**Mthfsd, Methenyltetrahydrofolate synthase domain-containing protein in Mus musculus**

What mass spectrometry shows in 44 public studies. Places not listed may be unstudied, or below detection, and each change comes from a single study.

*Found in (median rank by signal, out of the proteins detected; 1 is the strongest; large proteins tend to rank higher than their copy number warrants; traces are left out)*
  Ba/F3 cells; #1100 of 5700 (1 study)
  IMG microglial cells; #2300 of 8100 (1 study)
  BV-2 cells; #2800 of 7100 (2 studies, 1100 to 4500)
  reticulocytes; #1600 of 2500 (1 study)
  peripheral nerve; #1900 of 2900 (1 study)
  ML-1 cells; #3200 of 7000 (1 study)
  induced regulatory T cells; #2400 of 3800 (1 study)
  Th17 cells; #3600 of 6000 (1 study)
  embryonic fibroblasts; #4300 of 7700 (4 studies, 3400 to 4600)
  kidney; #4000 of 6700 (2 studies, 3800 to 4300)
  BMA3.1A7 cells; #3700 of 5500 (1 study)
  cultured microglia; #4300 of 7000 (1 study)
  testis; #4900 of 8400 (3 studies, 3800 to 6000)
  round spermatids; #4500 of 7000 (1 study)
  NSC-34 cells; #4300 of 6300 (1 study)
  hepatoma cells; #5000 of 8600 (1 study)
  podocytes; #4700 of 7400 (1 study)
  NIH-3T3 cells; #4500 of 6800 (1 study)
  pluripotent stem cells; #4500 of 7000 (1 study)
  dorsal root ganglion; #5300 of 8800 (2 studies, 4700 to 5900)
  hippocampus; #4900 of 7600 (2 studies, 4600 to 5200)
  lung; #5600 of 9700 (1 study)
  liver; #5500 of 8600 (3 studies, 5000 to 5800)
  B cells; #5100 of 7500 (1 study)
  colon; #5700 of 8800 (1 study)
  pancreas; #5500 of 7900 (1 study)
  cortical neurons; #6000 of 8600 (1 study)
  visceral adipose tissue; #6100 of 8700 (1 study)

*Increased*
  activated vs naive, in primary B cells from mouse lymph nodes: 2.2-fold (n=3)
  anti-CD40 (40 h) vs naive, in B cells purified from lymph nodes of adult C57BL/6 mice: 1.9-fold (n=3)
  anti-IgM (40 h) vs naive, in B cells purified from lymph nodes of adult C57BL/6 mice: 1.7-fold (n=3)
  CMTR1 conditional knockout (Emx1-Cre) vs wild type, in hippocampus of 10-week-old male mice: 1.6-fold (n=4)
  IL-4 vs untreated, in cultured primary mouse mast cells: 2.3-fold (n=4)
  IgE and IL-4 vs untreated, in cultured primary mouse mast cells: 3-fold (n=4)
  IL-4 and IL-33 vs untreated, in cultured primary mouse mast cells: 1.8-fold (n=4)
  IgE, IL-4 and IL-33 vs untreated, in cultured primary mouse mast cells: 1.8-fold (n=4)
  14-week-old vs 4-week-old females, in sciatic nerve of C57BL/6J mice: 1.6-fold (n=3)

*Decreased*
  TLR9 ligand added vs none, in Rock1 knockout B cells stimulated with anti-IgM and anti-CD40, in splenic CD23+ B cells from mice, purified and stimulated in vitro: 1.3-fold (n=4)
  CYLD-deficient vs wild-type, day 3 of reprogramming, in mouse embryonic fibroblasts and early iPSC colonies during reprogramming with Yamanaka factors: 2.4-fold (n=3)
  CYLD-deficient vs wild-type, day 4 of reprogramming, in mouse embryonic fibroblasts and early iPSC colonies during reprogramming with Yamanaka factors: 2.7-fold (n=3)
  Pam3CSK4 priming then transfected lipid IVa vs untreated, in immortalized bone-marrow-derived macrophages from mice: 14-fold (n=3)
  4 weeks vs 1 week of age, in kidney of C57BL/6J mice: 1.9-fold (n=10)
  fluvastatin pre-treatment vs none, both LPS + IL-4 in cholesterol-free medium, in splenic B cells from adult C57BL/6J mice: 2.1-fold (n=4)